## Gallus gallus RALA – RAS like proto-oncogene A

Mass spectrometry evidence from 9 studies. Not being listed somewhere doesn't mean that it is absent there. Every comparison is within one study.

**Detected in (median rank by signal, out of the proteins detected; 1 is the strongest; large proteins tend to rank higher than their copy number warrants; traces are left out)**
* chondrogenic micromass culture — #500 of 5900 (1 study)
* brain — #570 of 6300 (1 study)
* midbrain — #870 of 5800 (1 study)
* embryonic fibroblasts — #960 of 2300 (1 study)
* DT40 cells — #1700 of 5100 (2 studies, 1600 to 1800)
* liver — #2900 of 5300 (1 study)
* bursa of Fabricius (Gallus gallus with Reticuloendotheliosis virus) — #3200 of 5600 (1 study)

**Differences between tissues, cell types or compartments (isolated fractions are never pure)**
* Gallus gallus embryo cells | migrasomes (collagen) vs cell body | 2.7× higher (n=3)
* Gallus gallus embryo cells | migrasomes (trypsin) vs cell body | 2.1× higher (n=2)